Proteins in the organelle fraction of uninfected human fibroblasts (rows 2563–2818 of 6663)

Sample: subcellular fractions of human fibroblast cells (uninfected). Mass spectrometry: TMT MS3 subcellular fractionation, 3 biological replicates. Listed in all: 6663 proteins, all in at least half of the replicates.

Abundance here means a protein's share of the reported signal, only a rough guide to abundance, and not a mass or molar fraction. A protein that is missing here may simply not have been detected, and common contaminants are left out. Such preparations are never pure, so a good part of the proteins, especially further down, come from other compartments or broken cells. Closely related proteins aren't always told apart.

Kinesin-like protein KIF13B (KIF13B): 97 ppm; Carbohydrate sulfotransferase 3 (CHST3): 97 ppm; Lysyl oxidase homolog 3 (LOXL3): 97 ppm; Zinc finger FYVE domain-containing protein 21 (ZFYVE21): 97 ppm; ATP-dependent RNA helicase DDX3Y (DDX3Y): 97 ppm; Ras-related protein Rab-3A (RAB3A): 97 ppm; CCR4-NOT transcription complex subunit 2 (CNOT2): 97 ppm; Large ribosomal subunit protein bL21m (MRPL21): 97 ppm; Spermatogenesis-defective protein 39 homolog (VIPAS39): 97 ppm; Cytoplasmic dynein 2 heavy chain 1 (DYNC2H1): 97 ppm.
Ras-related protein Rab-15 (RAB15): 97 ppm; Disintegrin and metalloproteinase domain-containing protein 17 (ADAM17): 97 ppm; Methionine synthase (MTR): 96 ppm; Fibroblast growth factor receptor 1 (FGFR1): 96 ppm; 7-dehydrocholesterol reductase (DHCR7): 96 ppm; Gasdermin-E (GSDME): 96 ppm; Cytochrome c oxidase assembly factor 7 (COA7): 96 ppm; LIM and senescent cell antigen-like-containing domain protein 2 (LIMS2): 96 ppm; Ubiquitin-like FUBI-ribosomal protein eS30 fusion protein (FAU): 96 ppm; Exportin-T (XPOT): 96 ppm.
Small nuclear ribonucleoprotein-associated proteins B and B' (SNRPB): 96 ppm; N(G),N(G)-dimethylarginine dimethylaminohydrolase 1 (DDAH1): 96 ppm; Trafficking protein particle complex subunit 6B (TRAPPC6B): 96 ppm; KRR1 small subunit processome component homolog (KRR1): 96 ppm; Peptidyl-prolyl cis-trans isomerase FKBP2 (FKBP2): 96 ppm; Peptidyl-prolyl cis-trans isomerase FKBP11 (FKBP11): 96 ppm; Metalloproteinase inhibitor 2 (TIMP2): 96 ppm; WD repeat-containing protein 75 (WDR75): 96 ppm; V-type proton ATPase subunit S1 (ATP6AP1): 96 ppm; Very-long-chain (3R)-3-hydroxyacyl-CoA dehydratase 3 (HACD3): 96 ppm.
DNA polymerase alpha catalytic subunit (POLA1): 96 ppm; Large ribosomal subunit protein mL41 (MRPL41): 96 ppm; N-alpha-acetyltransferase 50 (NAA50): 96 ppm; Membrane-bound acylglycerophosphatidylinositol O-acyltransferase MBOAT7 (MBOAT7): 96 ppm; Required for meiotic nuclear division protein 1 homolog (RMND1): 96 ppm; High affinity cationic amino acid transporter 1 (SLC7A1): 96 ppm; Signal peptidase complex subunit 3 (SPCS3): 96 ppm; ADP-ribosyl cyclase/cyclic ADP-ribose hydrolase 2 (BST1): 96 ppm; Enoyl-[acyl-carrier-protein] reductase, mitochondrial (MECR): 96 ppm; Exostosin-2 (EXT2): 95 ppm.
Serine protease 23 (PRSS23): 95 ppm; DnaJ homolog subfamily C member 1 (DNAJC1): 95 ppm; Sorting nexin-14 (SNX14): 95 ppm; Luc7-like protein 3 (LUC7L3): 95 ppm; Serine/threonine-protein phosphatase 2A regulatory subunit B'' subunit alpha (PPP2R3A): 95 ppm; Protein FAM136A (FAM136A): 95 ppm; PHD finger protein 3 (PHF3): 95 ppm; DIS3-like exonuclease 2 (DIS3L2): 95 ppm; Alpha-N-acetylglucosaminidase (NAGLU): 95 ppm; Small ribosomal subunit protein uS17m (MRPS17): 95 ppm.
Isocitrate dehydrogenase [NAD] subunit gamma, mitochondrial (IDH3G): 95 ppm; Complement decay-accelerating factor (CD55): 95 ppm; Mitochondrial inner membrane m-AAA protease component paraplegin (SPG7): 95 ppm; Cathepsin Z (CTSZ): 95 ppm; Receptor-type tyrosine-protein phosphatase gamma (PTPRG): 95 ppm; CD151 antigen (CD151): 95 ppm; Zinc finger CCCH domain-containing protein 14 (ZC3H14): 95 ppm; COP9 signalosome complex subunit 3 (COPS3): 95 ppm; Oxidation resistance protein 1 (OXR1): 94 ppm; Helicase-like transcription factor (HLTF): 94 ppm.
Apolipoprotein L2 (APOL2): 94 ppm; RAB11-binding protein RELCH (RELCH): 94 ppm; COP9 signalosome complex subunit 1 (GPS1): 94 ppm; Clathrin light chain B (CLTB): 94 ppm; Ubiquitin-conjugating enzyme E2 variant 1 (UBE2V1): 94 ppm; Splicing factor U2AF 65 kDa subunit (U2AF2): 94 ppm; Ufm1-specific protease 2 (UFSP2): 94 ppm; Transmembrane protein 192 (TMEM192): 94 ppm; Schlafen family member 5 (SLFN5): 94 ppm; Survival motor neuron protein (SMN1): 94 ppm.
mRNA export factor RAE1 (RAE1): 94 ppm; Condensin-2 complex subunit D3 (NCAPD3): 94 ppm; 5'-nucleotidase domain-containing protein 2 (NT5DC2): 94 ppm; NAD kinase 2, mitochondrial (NADK2): 94 ppm; Cell cycle control protein 50A (TMEM30A): 94 ppm; Small ribosomal subunit protein mS40 (MRPS18B): 94 ppm; Nuclear factor NF-kappa-B p100 subunit (NFKB2): 93 ppm; Teneurin-3 (TENM3): 93 ppm; Ubiquitin-like modifier-activating enzyme 5 (UBA5): 93 ppm; Inactive C-alpha-formylglycine-generating enzyme 2 (SUMF2): 93 ppm.
Serine/threonine-protein phosphatase PGAM5, mitochondrial (PGAM5): 93 ppm; Ral GTPase-activating protein subunit beta (RALGAPB): 93 ppm; Small ribosomal subunit protein bS6m (MRPS6): 93 ppm; Serpin B7 (SERPINB7): 93 ppm; Eukaryotic translation initiation factor 1b (EIF1B): 93 ppm; Germinal-center associated nuclear protein (MCM3AP): 93 ppm; Synergin gamma (SYNRG): 93 ppm; Stromal cell-derived factor 1 (CXCL12): 93 ppm; Protein mono-ADP-ribosyltransferase PARP9 (PARP9): 93 ppm; Importin subunit alpha-3 (KPNA4): 93 ppm.
Testis-specific Y-encoded-like protein 5 (TSPYL5): 93 ppm; Constitutive coactivator of PPAR-gamma-like protein 2 (FAM120C): 93 ppm; E3 ubiquitin-protein ligase RBBP6 (RBBP6): 92 ppm; Serine/threonine-protein phosphatase 2A 56 kDa regulatory subunit epsilon isoform (PPP2R5E): 92 ppm; Adaptin ear-binding coat-associated protein 1 (NECAP1): 92 ppm; Tissue alpha-L-fucosidase (FUCA1): 92 ppm; Carnitine O-palmitoyltransferase 2, mitochondrial (CPT2): 92 ppm; Protein kinase C and casein kinase substrate in neurons protein 3 (PACSIN3): 92 ppm; SEC14-like protein 1 (SEC14L1): 92 ppm; Small ribosomal subunit protein mS26 (MRPS26): 92 ppm.
DnaJ homolog subfamily B member 14 (DNAJB14): 92 ppm; Serine/threonine-protein kinase TBK1 (TBK1): 92 ppm; Msx2-interacting protein (SPEN): 92 ppm; Chondroitin sulfate synthase 1 (CHSY1): 92 ppm; 26S proteasome non-ATPase regulatory subunit 7 (PSMD7): 92 ppm; THO complex subunit 1 (THOC1): 92 ppm; Ribosome biogenesis protein BMS1 homolog (BMS1): 92 ppm; NADH dehydrogenase [ubiquinone] 1 beta subcomplex subunit 6 (NDUFB6): 92 ppm; CDGSH iron-sulfur domain-containing protein 2 (CISD2): 92 ppm; 72 kDa type IV collagenase (MMP2): 92 ppm.
Protein phosphatase 1 regulatory subunit 7 (PPP1R7): 92 ppm; Proteasome subunit beta type-6 (PSMB6): 92 ppm; Stearoyl-CoA desaturase (SCD): 92 ppm; Sphingomyelin phosphodiesterase 4 (SMPD4): 92 ppm; Bromodomain adjacent to zinc finger domain protein 1A (BAZ1A): 92 ppm; Nondiscriminating glutamyl-tRNA synthetase EARS2, mitochondrial (EARS2): 92 ppm; Ubiquitin conjugation factor E4 A (UBE4A): 92 ppm; Tyrosine-protein phosphatase non-receptor type 2 (PTPN2): 92 ppm; Putative hydrolase DDAH2 (DDAH2): 92 ppm; Peptidyl-prolyl cis-trans isomerase E (PPIE): 92 ppm.
RAC-beta serine/threonine-protein kinase (AKT2): 92 ppm; RNA-binding protein 26 (RBM26): 92 ppm; PDZ domain-containing protein 8 (PDZD8): 92 ppm; Sodium-dependent phosphate transporter 2 (SLC20A2): 92 ppm; Muskelin (MKLN1): 91 ppm; TBC domain-containing protein kinase-like protein (TBCK): 91 ppm; Ubiquitin-conjugating enzyme E2 Z (UBE2Z): 91 ppm; Small ribosomal subunit protein mS25 (MRPS25): 91 ppm; Heterogeneous nuclear ribonucleoprotein H3 (HNRNPH3): 91 ppm; Oxaloacetate tautomerase FAHD2A, mitochondrial (FAHD2A): 91 ppm.
Netrin-4 (NTN4): 91 ppm; Large ribosomal subunit protein mL38 (MRPL38): 91 ppm; Lysosomal acid lipase/cholesteryl ester hydrolase (LIPA): 91 ppm; Suppressor of tumorigenicity 7 protein (ST7): 91 ppm; Serine/threonine-protein phosphatase 2A catalytic subunit beta isoform (PPP2CB): 91 ppm; COMM domain-containing protein 4 (COMMD4): 91 ppm; Mitogen-activated protein kinase kinase kinase kinase 3 (MAP4K3): 91 ppm; Kinesin-like protein KIFC1 (KIFC1): 91 ppm; RING finger protein 214 (RNF214): 90 ppm; Arf-GAP domain and FG repeat-containing protein 1 (AGFG1): 90 ppm.
EGF domain-specific O-linked N-acetylglucosamine transferase (EOGT): 90 ppm; Translation initiation factor IF-2, mitochondrial (MTIF2): 90 ppm; Tax1-binding protein 1 (TAX1BP1): 90 ppm; Decorin (DCN): 90 ppm; PDZ and LIM domain protein 4 (PDLIM4): 90 ppm; Large neutral amino acids transporter small subunit 1 (SLC7A5): 90 ppm; DnaJ homolog subfamily C member 5 (DNAJC5): 90 ppm; Large ribosomal subunit protein mL49 (MRPL49): 90 ppm; Spectrin beta chain, non-erythrocytic 2 (SPTBN2): 90 ppm; Casein kinase I isoform epsilon (CSNK1E): 90 ppm.
1-phosphatidylinositol 3-phosphate 5-kinase (PIKFYVE): 90 ppm; Replication factor C subunit 1 (RFC1): 90 ppm; Synaptophysin-like protein 1 (SYPL1): 90 ppm; BRCA1-associated protein (BRAP): 90 ppm; Intraflagellar transport protein 80 homolog (IFT80): 90 ppm; Protein YIPF3 (YIPF3): 90 ppm; Transforming acidic coiled-coil-containing protein 3 (TACC3): 90 ppm; Conserved oligomeric Golgi complex subunit 6 (COG6): 90 ppm; Charged multivesicular body protein 1b (CHMP1B): 90 ppm; Synapse-associated protein 1 (SYAP1): 90 ppm.
TBC1 domain family member 24 (TBC1D24): 90 ppm; Large ribosomal subunit protein mL62 (MRPL58): 90 ppm; Metastasis-associated protein MTA1 (MTA1): 90 ppm; Leucine-rich repeat and calponin homology domain-containing protein 1 (LRCH1): 90 ppm; Uncharacterized protein KIAA2013 (KIAA2013): 90 ppm; Calpain small subunit 1 (CAPNS1): 89 ppm; Ribosomal protein S6 kinase alpha-3 (RPS6KA3): 89 ppm; Mitochondrial import inner membrane translocase subunit Tim21 (TIMM21): 89 ppm; SHC-transforming protein 1 (SHC1): 89 ppm; Holocytochrome c-type synthase (HCCS): 89 ppm.
Density-regulated protein (DENR): 89 ppm; SHC SH2 domain-binding protein 1 (SHCBP1): 89 ppm; Cytosolic phospholipase A2 (PLA2G4A): 89 ppm; Cleavage and polyadenylation specificity factor subunit 6 (CPSF6): 89 ppm; Guanine nucleotide-binding protein subunit alpha-12 (GNA12): 89 ppm; Guanine nucleotide-binding protein-like 3-like protein (GNL3L): 89 ppm; Nuclear pore complex protein Nup50 (NUP50): 89 ppm; Receptor-type tyrosine-protein phosphatase S (PTPRS): 89 ppm; Pseudouridylate synthase TRUB1 (TRUB1): 89 ppm; Vacuolar protein sorting-associated protein VTA1 homolog (VTA1): 89 ppm.
Serine/threonine-protein phosphatase 5 (PPP5C): 89 ppm; 2-oxoadipate dehydrogenase complex component E1 (DHTKD1): 89 ppm; Ribose-phosphate pyrophosphokinase 2 (PRPS2): 89 ppm; Proteasome activator complex subunit 2 (PSME2): 89 ppm; Aldehyde dehydrogenase X, mitochondrial (ALDH1B1): 88 ppm; NF-kappa-B-repressing factor (NKRF): 88 ppm; Protein bicaudal D homolog 1 (BICD1): 88 ppm; Ras-related protein Rab-9A (RAB9A): 88 ppm; Signal transducer and activator of transcription 2 (STAT2): 88 ppm; Pre-mRNA-splicing factor ATP-dependent RNA helicase PRP16 (DHX38): 88 ppm.
Glutaryl-CoA dehydrogenase, mitochondrial (GCDH): 88 ppm; Protein phosphatase methylesterase 1 (PPME1): 88 ppm; GRAM domain-containing protein 2B (GRAMD2B): 88 ppm; N-myc-interactor (NMI): 88 ppm; DnaJ homolog subfamily C member 8 (DNAJC8): 88 ppm; Probable cysteine--tRNA ligase, mitochondrial (CARS2): 88 ppm; Proteasome subunit beta type-5 (PSMB5): 88 ppm; PC4 and SFRS1-interacting protein (PSIP1): 88 ppm; Protein transport protein Sec61 subunit beta (SEC61B): 88 ppm; ATP-dependent RNA helicase DDX50 (DDX50): 88 ppm.
RNA 3'-terminal phosphate cyclase (RTCA): 88 ppm; Synemin (SYNM): 88 ppm; Alpha-catulin (CTNNAL1): 88 ppm; Nuclear receptor coactivator 7 (NCOA7): 87 ppm; Ankyrin repeat domain-containing protein 13A (ANKRD13A): 87 ppm; Ferritin light chain (FTL): 87 ppm; MOB kinase activator 1B (MOB1B): 87 ppm; Zinc transporter ZIP10 (SLC39A10): 87 ppm; Sodium-coupled neutral amino acid symporter 1 (SLC38A1): 87 ppm; DNA mismatch repair protein Mlh1 (MLH1): 87 ppm.
Carbohydrate sulfotransferase 14 (CHST14): 87 ppm; Corrinoid adenosyltransferase MMAB (MMAB): 87 ppm; RNA-binding protein RO60 (RO60): 87 ppm; Galactosylgalactosylxylosylprotein 3-beta-glucuronosyltransferase 3 (B3GAT3): 87 ppm; Serine/threonine-protein phosphatase PP1-beta catalytic subunit (PPP1CB): 87 ppm; Vesicle-associated membrane protein 2 (VAMP2): 87 ppm; Dihydroorotate dehydrogenase (quinone), mitochondrial (DHODH): 87 ppm; High mobility group protein B3 (HMGB3): 87 ppm; Proteasome subunit beta type-1 (PSMB1): 87 ppm; Probable helicase with zinc finger domain (HELZ): 87 ppm.
Tubulin--tyrosine ligase-like protein 12 (TTLL12): 87 ppm; Secretory carrier-associated membrane protein 1 (SCAMP1): 87 ppm; Protein O-linked-mannose beta-1,2-N-acetylglucosaminyltransferase 1 (POMGNT1): 87 ppm; Dysferlin (DYSF): 86 ppm; Stromal cell-derived factor 2 (SDF2): 86 ppm; Selenocysteine insertion sequence-binding protein 2-like (SECISBP2L): 86 ppm; Large ribosomal subunit protein mL51 (MRPL51): 86 ppm; 26S proteasome non-ATPase regulatory subunit 8 (PSMD8): 86 ppm; Receptor-type tyrosine-protein phosphatase kappa (PTPRK): 86 ppm; Microtubule-associated protein 1 light chain 3 beta (MAP1LC3B): 86 ppm.
Transcription elongation factor A protein 1 (TCEA1): 86 ppm; Activin receptor type-1 (ACVR1): 86 ppm; Chromatin assembly factor 1 subunit A (CHAF1A): 86 ppm; Telomerase-binding protein EST1A (SMG6): 86 ppm; DNA-directed RNA polymerases I, II, and III subunit RPABC1 (POLR2E): 86 ppm; Echinoderm microtubule-associated protein-like 3 (EML3): 86 ppm; Protein NDRG1 (NDRG1): 86 ppm; Kinesin-like protein KIF7 (KIF7): 86 ppm; Replication factor C subunit 5 (RFC5): 86 ppm; Stromal membrane-associated protein 2 (SMAP2): 86 ppm.
Rho GTPase-activating protein 22 (ARHGAP22): 86 ppm; Protein SGT1 homolog (SUGT1): 86 ppm; Thyroid receptor-interacting protein 6 (TRIP6): 86 ppm; Haloacid dehalogenase-like hydrolase domain-containing 5 (HDHD5): 86 ppm; ATP synthase F(0) complex subunit e, mitochondrial (ATP5ME): 86 ppm; Double-strand-break repair protein rad21 homolog (RAD21): 86 ppm; Asparaginyl-tRNA synthetase (NARS2): 86 ppm; Armadillo repeat-containing protein 10 (ARMC10): 86 ppm; Sodium/hydrogen exchanger 1 (SLC9A1): 86 ppm; U4/U6 small nuclear ribonucleoprotein Prp4 (PRPF4): 86 ppm.
5'-AMP-activated protein kinase subunit gamma-1 (PRKAG1): 86 ppm; Nuclear pore complex protein Nup85 (NUP85): 85 ppm; Protein CASC3 (CASC3): 85 ppm; Large ribosomal subunit protein bL19m (MRPL19): 85 ppm; Serine/threonine-protein phosphatase 6 regulatory ankyrin repeat subunit A (ANKRD28): 85 ppm; Tyrosine-protein kinase CSK (CSK): 85 ppm.